Oryza sativa OSJNBa0027J18.5 – Macronuclear development protein

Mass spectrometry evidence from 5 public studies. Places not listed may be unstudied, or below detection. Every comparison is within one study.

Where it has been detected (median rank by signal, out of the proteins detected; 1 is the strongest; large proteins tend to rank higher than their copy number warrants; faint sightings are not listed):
* leaf  #1300 of 7500 (3 studies, 850 to 1500)
* seed  #1200 of 6000 (1 study)
* cultured cells  #1300 of 1900 (1 study)
* seedling  #2500 of 4200 (1 study)